## Sus scrofa A0A287AW71 – 60S ribosomal protein L9

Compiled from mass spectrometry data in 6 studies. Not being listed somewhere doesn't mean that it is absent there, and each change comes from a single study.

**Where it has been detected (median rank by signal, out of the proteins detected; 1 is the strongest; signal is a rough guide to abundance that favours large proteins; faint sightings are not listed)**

  breast — rank 460 of 2200 (1 study)
  IPEC-J2 cells (Sus scrofa with Salmonella enterica) — rank 470 of 2100 (1 study)
  oocytes — rank 510 of 1700 (1 study)
  IPEC-J2 cells — rank 560 of 2000 (1 study)
  articular cartilage — rank 320 of 520 (1 study)
  heart left ventricle — rank 890 of 3500 (1 study)
  kidney — rank 1400 of 3300 (1 study)